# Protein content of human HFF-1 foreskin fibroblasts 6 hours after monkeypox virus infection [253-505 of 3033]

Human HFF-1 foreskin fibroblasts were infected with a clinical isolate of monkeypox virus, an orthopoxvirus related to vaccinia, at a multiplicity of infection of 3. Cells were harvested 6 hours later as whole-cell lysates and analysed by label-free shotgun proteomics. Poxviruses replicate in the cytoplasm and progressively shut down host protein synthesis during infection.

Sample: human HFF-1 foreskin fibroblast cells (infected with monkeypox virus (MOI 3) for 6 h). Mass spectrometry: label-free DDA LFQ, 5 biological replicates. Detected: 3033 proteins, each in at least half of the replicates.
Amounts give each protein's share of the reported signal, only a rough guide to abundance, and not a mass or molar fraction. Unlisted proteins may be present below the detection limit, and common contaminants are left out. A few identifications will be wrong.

Src substrate cortactin (CTTN): 0.064%; Cathepsin D (CTSD): 0.064%; Collagen alpha-2(I) chain (COL1A2): 0.064%; Staphylococcal nuclease domain-containing protein 1 (SND1): 0.064%; Mitogen-activated protein kinase 1 (MAPK1): 0.063%; Non-POU domain-containing octamer-binding protein (NONO): 0.063%; Ezrin (EZR): 0.062%; Rho GTPase-activating protein 1 (ARHGAP1): 0.062%; Small ribosomal subunit protein uS17 (RPS11): 0.062%; Tubulin beta-8 chain (TUBB8): 0.061%; Actin-related protein 2/3 complex subunit 2 (ARPC2): 0.061%; Macrophage migration inhibitory factor (MIF): 0.061%; Astrocytic phosphoprotein PEA-15 (PEA15): 0.061%; 14-3-3 protein gamma (YWHAG): 0.061%; LIM domain and actin-binding protein 1 (LIMA1): 0.06%.
Small ribosomal subunit protein eS17 (RPS17): 0.06%; 6-phosphogluconate dehydrogenase, decarboxylating (PGD): 0.06%; Large ribosomal subunit protein uL14 (RPL23): 0.06%; Vesicle-associated membrane protein-associated protein A (VAPA): 0.06%; Spliceosome RNA helicase DDX39B (DDX39B): 0.06%; Glycine--tRNA ligase (GARS1): 0.059%; Protein Niban 2 (NIBAN2): 0.059%; Large ribosomal subunit protein uL22 (RPL17): 0.059%; Dolichyl-diphosphooligosaccharide--protein glycosyltransferase 48 kDa subunit (DDOST): 0.059%; Prolyl 4-hydroxylase subunit alpha-2 (P4HA2): 0.059%; Large ribosomal subunit protein eL18 (RPL18): 0.059%; Calpain small subunit 1 (CAPNS1): 0.058%; 26S proteasome non-ATPase regulatory subunit 13 (PSMD13): 0.058%; Septin-11 (SEPTIN11): 0.057%; Large ribosomal subunit protein eL14 (RPL14): 0.057%.
Small ribosomal subunit protein uS8 (RPS15A): 0.057%; Heterogeneous nuclear ribonucleoprotein M (HNRNPM): 0.057%; Small ribosomal subunit protein uS14 (RPS29): 0.057%; Matrin-3 (MATR3): 0.057%; Stress-induced-phosphoprotein 1 (STIP1): 0.057%; Proteasome subunit alpha type-5 (PSMA5): 0.056%; Parkinson disease protein 7 (PARK7): 0.056%; Ras-related protein Rap-1b (RAP1B/RAP1BL): 0.056%; Septin-7 (SEPTIN7): 0.056%; Four and a half LIM domains protein 2 (FHL2): 0.055%; Myotrophin (MTPN): 0.055%; Prosaposin (PSAP): 0.055%; SERPINE1 mRNA-binding protein 1 (SERBP1): 0.055%; Heterogeneous nuclear ribonucleoprotein L (HNRNPL): 0.055%; Unconventional myosin-Ic (MYO1C): 0.054%.
Large ribosomal subunit protein eL20 (RPL18A): 0.054%; Malate dehydrogenase, cytoplasmic (MDH1): 0.054%; Drebrin (DBN1): 0.054%; F-actin-capping protein subunit beta (CAPZB): 0.054%; Alpha-centractin (ACTR1A): 0.054%; Nestin (NES): 0.054%; Large ribosomal subunit protein uL15 (RPL27A): 0.053%; Thioredoxin reductase 1, cytoplasmic (TXNRD1): 0.053%; Importin-5 (IPO5): 0.053%; Peroxiredoxin-4 (PRDX4): 0.052%; Probable ATP-dependent RNA helicase DDX5 (DDX5): 0.052%; Calponin-3 (CNN3): 0.052%; Actin-related protein 2/3 complex subunit 1B (ARPC1B): 0.052%; Nicotinamide N-methyltransferase (NNMT): 0.052%; Heterogeneous nuclear ribonucleoprotein F (HNRNPF): 0.051%.
T-complex protein 1 subunit epsilon (CCT5): 0.051%; Transforming protein RhoA (RHOA): 0.051%; T-complex protein 1 subunit theta (CCT8): 0.05%; Large ribosomal subunit protein eL21 (RPL21): 0.05%; Importin-7 (IPO7): 0.05%; Heterogeneous nuclear ribonucleoprotein R (HNRNPR): 0.05%; Metallothionein-2 (MT2A/MT1G): 0.05%; Barrier-to-autointegration factor (BANF1): 0.05%; Large ribosomal subunit protein uL29 (RPL35): 0.05%; Cell division control protein 42 homolog (CDC42): 0.05%; Non-selective voltage-gated ion channel VDAC1 (VDAC1): 0.049%; Ferritin heavy chain (FTH1): 0.049%; X-ray repair cross-complementing protein 5 (XRCC5): 0.049%; PDZ and LIM domain protein 5 (PDLIM5): 0.049%; Prolyl 4-hydroxylase subunit alpha-1 (P4HA1): 0.049%.
Integrin alpha-2 (ITGA2): 0.048%; Small COPII coat GTPase SAR1A (SAR1A): 0.048%; EH domain-containing protein 3 (EHD3): 0.048%; Lysosome membrane protein 2 (SCARB2): 0.048%; Elongation factor 1-beta (EEF1B2): 0.048%; Caveolae-associated protein 3 (CAVIN3): 0.048%; Beta-2-microglobulin (B2M): 0.048%; Proteasome subunit alpha type-1 (PSMA1): 0.047%; Histone H2A.V (H2AZ2/H2AZ1): 0.047%; Neprilysin (MME): 0.047%; Tryptophan--tRNA ligase, cytoplasmic (WARS1): 0.046%; Ras-related C3 botulinum toxin substrate 1 (RAC1): 0.046%; Catechol O-methyltransferase (COMT): 0.046%; Large ribosomal subunit protein eL32 (RPL32): 0.046%; Coatomer subunit alpha (COPA): 0.046%.
Guanine nucleotide-binding protein G(I)/G(S)/G(T) subunit beta-1 (GNB1): 0.045%; Ubiquitin-conjugating enzyme E2 L3 (UBE2L3): 0.045%; Acyl-CoA-binding protein (DBI): 0.045%; S-formylglutathione hydrolase (ESD): 0.045%; NADH-cytochrome b5 reductase 3 (CYB5R3): 0.045%; Ras GTPase-activating protein-binding protein 1 (G3BP1): 0.045%; Septin-9 (SEPTIN9): 0.045%; Exportin-2 (CSE1L): 0.044%; Protein ERGIC-53 (LMAN1): 0.044%; Guanine nucleotide-binding protein G(i) subunit alpha-2 (GNAI2): 0.044%; Nascent polypeptide-associated complex subunit alpha, muscle-specific form (NACA): 0.044%; Small ribosomal subunit protein eS25 (RPS25): 0.044%; Hypoxia up-regulated protein 1 (HYOU1): 0.044%; Tubulin beta-3 chain (TUBB3): 0.044%; Elongation factor Tu, mitochondrial (TUFM): 0.044%.
Atlastin-3 (ATL3): 0.043%; Aspartate aminotransferase, mitochondrial (GOT2): 0.043%; Transmembrane emp24 domain-containing protein 10 (TMED10): 0.043%; Protein transport protein Sec31A (SEC31A): 0.043%; Galectin-3 (LGALS3): 0.043%; Clathrin light chain A (CLTA): 0.043%; F-actin-capping protein subunit alpha-2 (CAPZA2): 0.043%; Bifunctional 3'-phosphoadenosine 5'-phosphosulfate synthase 2 (PAPSS2): 0.043%; 26S proteasome regulatory subunit 6B (PSMC4): 0.043%; Beta-hexosaminidase subunit beta (HEXB): 0.043%; Spectrin alpha chain, non-erythrocytic 1 (SPTAN1): 0.043%; Myosin regulatory light chain 12A (MYL12A/MYL12B): 0.043%; Early endosome antigen 1 (EEA1): 0.042%; Peroxiredoxin-5, mitochondrial (PRDX5): 0.042%; Legumain (LGMN): 0.042%.
Myosin-10 (MYH10): 0.042%; Coatomer subunit beta (COPB1): 0.042%; LIM domain only protein 7 (LMO7): 0.042%; Small ribosomal subunit protein uS9 (RPS16): 0.042%; Katanin p60 ATPase-containing subunit A-like 2 (KATNAL2): 0.041%; 26S proteasome non-ATPase regulatory subunit 2 (PSMD2): 0.041%; Vesicle-trafficking protein SEC22b (SEC22B): 0.041%; 1,4-alpha-glucan-branching enzyme (GBE1): 0.041%; RNA transcription, translation and transport factor protein (RTRAF): 0.041%; Vasodilator-stimulated phosphoprotein (VASP): 0.041%; Membrane-associated progesterone receptor component 1 (PGRMC1): 0.041%; Endoplasmic reticulum resident protein 44 (ERP44): 0.04%; Nuclear transport factor 2 (NUTF2): 0.04%; Eukaryotic translation initiation factor 3 subunit A (EIF3A): 0.04%; Annexin A11 (ANXA11): 0.04%.
Proteasome subunit beta type-1 (PSMB1): 0.04%; Annexin A4 (ANXA4): 0.04%; Thymosin beta-4 (TMSB4X): 0.04%; Lysosomal protective protein (CTSA): 0.04%; Heterogeneous nuclear ribonucleoprotein H (HNRNPH1): 0.04%; T-complex protein 1 subunit delta (CCT4): 0.04%; Myristoylated alanine-rich C-kinase substrate (MARCKS): 0.039%; ATP-dependent RNA helicase DDX1 (DDX1): 0.039%; 14-3-3 protein eta (YWHAH): 0.039%; Large ribosomal subunit protein uL5 (RPL11): 0.039%; Proteasome subunit alpha type-6 (PSMA6): 0.039%; Sodium/potassium-transporting ATPase subunit alpha-1 (ATP1A1): 0.039%; Eukaryotic translation initiation factor 3 subunit I (EIF3I): 0.038%; Eukaryotic translation initiation factor 2 subunit 3 (EIF2S3/EIF2S3B): 0.038%; Coatomer subunit gamma-1 (COPG1): 0.038%.
Ribosomal protein eS27-like (RPS27L): 0.038%; Transmembrane emp24 domain-containing protein 9 (TMED9): 0.038%; Regulator of microtubule dynamics protein 1 (RMDN1): 0.038%; Coactosin-like protein (COTL1): 0.037%; Trifunctional enzyme subunit alpha, mitochondrial (HADHA): 0.037%; Tenascin (TNC): 0.037%; Ras-related protein Rab-11B (RAB11B): 0.037%; 26S proteasome regulatory subunit 4 (PSMC1): 0.037%; Large ribosomal subunit protein uL6 (RPL9): 0.037%; DNA repair nuclease/redox regulator APEX1 (APEX1): 0.037%; F-actin-capping protein subunit alpha-1 (CAPZA1): 0.037%; Large ribosomal subunit protein eL28 (RPL28): 0.037%; Solute carrier family 25 member 3 (SLC25A3): 0.037%; Sequestosome-1 (SQSTM1): 0.037%; Coatomer subunit epsilon (COPE): 0.036%.
Fructose-bisphosphate aldolase C (ALDOC): 0.036%; Prohibitin-2 (PHB2): 0.036%; Alpha-crystallin B chain (CRYAB): 0.036%; Spectrin beta chain, non-erythrocytic 1 (SPTBN1): 0.036%; Prohibitin 1 (PHB1): 0.036%; Vigilin (HDLBP): 0.036%; Y-box-binding protein 3 (YBX3): 0.036%; High mobility group protein HMG-I/HMG-Y (HMGA1): 0.036%; Synaptic vesicle membrane protein VAT-1 homolog (VAT1): 0.035%; Scaffold protein ILK (ILK): 0.035%; Citrate synthase, mitochondrial (CS): 0.035%; Lupus La protein (SSB): 0.035%; AP-2 complex subunit beta (AP2B1): 0.035%; Protein transport protein Sec23A (SEC23A): 0.035%; Interleukin enhancer-binding factor 2 (ILF2): 0.035%.
Amino acid transporter heavy chain SLC3A2 (SLC3A2): 0.035%; Eukaryotic translation initiation factor 3 subunit F (EIF3F): 0.035%; Aldo-keto reductase family 1 member A1 (AKR1A1): 0.035%; D-3-phosphoglycerate dehydrogenase (PHGDH): 0.035%; Heterogeneous nuclear ribonucleoproteins C1/C2 (HNRNPC): 0.035%; Procollagen-lysine,2-oxoglutarate 5-dioxygenase 1 (PLOD1): 0.035%; Cellular retinoic acid-binding protein 2 (CRABP2): 0.035%; Inhibitor of nuclear factor kappa-B kinase-interacting protein (IKBIP): 0.035%; Peptidyl-prolyl cis-trans isomerase FKBP9 (FKBP9): 0.034%; Large ribosomal subunit protein eL29 (RPL29): 0.034%; ATP-dependent RNA helicase A (DHX9): 0.034%; Extended synaptotagmin-1 (ESYT1): 0.034%; Protein CutA (CUTA): 0.034%; Nicotinamide phosphoribosyltransferase (NAMPT): 0.034%; Prothymosin alpha (PTMA): 0.034%.
Vacuolar protein sorting-associated protein 35 (VPS35): 0.034%; Dynactin subunit 2 (DCTN2): 0.034%; Proteasome activator complex subunit 2 (PSME2): 0.033%; Interleukin enhancer-binding factor 3 (ILF3): 0.033%; RNA-binding protein 3 (RBM3): 0.033%; Proteasome subunit alpha type-7 (PSMA7): 0.033%; Poly(rC)-binding protein 2 (PCBP2): 0.033%; Dihydropyrimidinase-related protein 3 (DPYSL3): 0.033%; Kinesin-1 heavy chain (KIF5B): 0.033%; Tubulin alpha-1A chain (TUBA1A/TUBA3D/TUBA3C/…): 0.033%; Bifunctional glutamate/proline--tRNA ligase (EPRS1): 0.032%; Lactadherin (MFGE8): 0.032%; Glutaminase kidney isoform, mitochondrial (GLS): 0.032%; Coatomer subunit delta (ARCN1): 0.032%; Deoxynucleoside triphosphate triphosphohydrolase SAMHD1 (SAMHD1): 0.032%.
Ornithine aminotransferase, mitochondrial (OAT): 0.032%; Small ribosomal subunit protein eS26 (RPS26/RPS26P11): 0.032%; UMP-CMP kinase (CMPK1): 0.032%; Putative heat shock protein HSP 90-beta 2 (HSP90AB2P): 0.032%; Emerin (EMD): 0.032%; Sterol carrier protein 2 (SCP2): 0.032%; Actin-related protein 2/3 complex subunit 3 (ARPC3): 0.031%; Serine/arginine-rich splicing factor 1 (SRSF1): 0.031%; Cullin-associated NEDD8-dissociated protein 1 (CAND1): 0.031%; Eukaryotic translation initiation factor 3 subunit C (EIF3C/EIF3CL): 0.031%; Histone H3-7 (H3-7): 0.031%; UTP--glucose-1-phosphate uridylyltransferase (UGP2): 0.031%; Proliferation-associated protein 2G4 (PA2G4): 0.031%; 5'-nucleotidase (NT5E): 0.031%; ERO1-like protein alpha (ERO1A): 0.031%.
Signal recognition particle subunit SRP72 (SRP72): 0.03%; Protein SEC13 homolog (SEC13): 0.03%; Transmembrane protein 43 (TMEM43): 0.03%; 26S proteasome regulatory subunit 10B (PSMC6): 0.03%; Ferritin light chain (FTL): 0.03%; Eukaryotic peptide chain release factor GTP-binding subunit ERF3A (GSPT1): 0.03%; Protein S100-A16 (S100A16): 0.03%; RNA-splicing ligase RtcB homolog (RTCB): 0.03%; Small ribosomal subunit protein eS28 (RPS28): 0.03%; PDZ and LIM domain protein 1 (PDLIM1): 0.03%; C-type mannose receptor 2 (MRC2): 0.03%; Trifunctional enzyme subunit beta, mitochondrial (HADHB): 0.03%; Lamin-B2 (LMNB2): 0.029%; Large ribosomal subunit protein eL13 (RPL13): 0.029%; Eukaryotic translation initiation factor 2 subunit 1 (EIF2S1): 0.029%.
RNA-binding protein FUS (FUS): 0.029%; Eukaryotic translation initiation factor 3 subunit E (EIF3E): 0.029%; Protein S100-A10 (S100A10): 0.029%; Transforming growth factor beta-1-induced transcript 1 protein (TGFB1I1): 0.029%; Lysosome-associated membrane glycoprotein 2 (LAMP2): 0.029%; V-type proton ATPase catalytic subunit A (ATP6V1A): 0.029%; Vesicular integral-membrane protein VIP36 (LMAN2): 0.029%; Arginine--tRNA ligase, cytoplasmic (RARS1): 0.029%; Palladin (PALLD): 0.029%; Signal peptidase complex subunit 2 (SPCS2): 0.029%; Ras suppressor protein 1 (RSU1): 0.029%; Inorganic pyrophosphatase (PPA1): 0.029%; CD81 antigen (CD81): 0.029%.